**Mus musculus Gdf9 (Growth/differentiation factor 9) [Q07105]**

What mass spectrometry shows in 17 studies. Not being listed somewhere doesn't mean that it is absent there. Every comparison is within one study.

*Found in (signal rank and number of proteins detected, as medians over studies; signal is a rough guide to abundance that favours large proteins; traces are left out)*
  MII oocytes | #200 of 3800 (4 studies, 120 to 250)
  oocytes | #260 of 2000 (6 studies, 120 to 480)
  late 1-cell embryo | #430 of 5200 (2 studies, 280 to 580)
  metaphase II oocytes | #250 of 1600 (1 study)
  late 2-cell embryo | #740 of 5200 (2 studies, 450 to 1000)
  1-cell embryo | #480 of 2000 (2 studies, 450 to 510)
  germinal vesicle oocytes | #820 of 3800 (2 studies, 280 to 1400)
  full-grown oocytes | #800 of 3200 (2 studies, 320 to 1300)
  2-cell embryo | #1300 of 2200 (1 study)
  oocytes and preimplantation embryos | #1500 of 2600 (1 study)
  ovary | #5300 of 7900 (1 study)

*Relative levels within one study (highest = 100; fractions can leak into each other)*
  metaphase II oocytes 100, germinal vesicle oocytes 94, 1-cell embryo 37
  MII oocytes 100, late 1-cell embryo 39, late 2-cell embryo 19
  MII oocytes 100, late 1-cell embryo 45, late 2-cell embryo 26, 4-cell embryo 21, down to blastocyst 9

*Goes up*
  postnatal day 5 vs day 2 — oocytes isolated from mouse ovaries — 7.9x (n=6)
  postnatal day 15 vs day 10 — oocytes isolated from mouse ovaries — 21x (n=6)
  postnatal day 21 vs day 15 — oocytes isolated from mouse ovaries — 2.1x (n=6)

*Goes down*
  blastocyst vs full-grown oocyte — blastocysts from C57BL/6J female x PWK/PhJ male mice, cultured in vitro from 8-cell embryos vs full-grown oocytes of C57BL/6J female mice — 83x (n=2)
  untreated culture for 12 h vs 0 h — cultured early preimplantation embryos of mice — 3.5x (n=2)
  late 1-cell embryos vs MII oocytes — late 1-cell embryos of B6D2F1 mice vs metaphase II oocytes of B6D2F1 mice — 2.5x (n=2)
  late 1-cell embryo vs MII oocyte — mouse oocytes and preimplantation embryos — 2.2x (n=3)
  late 2-cell embryo vs late 1-cell embryo — mouse oocytes and preimplantation embryos — 1.7x (n=3)
  4F mini-oocytes (day 21) vs in vivo fully grown oocytes — oocyte-like cells (mini-oocytes) induced in culture from mouse embryonic stem cells vs fully grown oocytes collected from ovaries of mice — 18x (n=3)

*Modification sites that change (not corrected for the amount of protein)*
  Y394 phosphorylation (Q07105): 4OHT induction of cRAF-ErT2 (2 h) vs non-induced, both with DMSO — Erk1-knockout, Erk2-null mouse embryonic stem cells expressing analogue-sensitive Erk2 Q103A and inducible cRAF-ErT2 — 2x higher (n=3)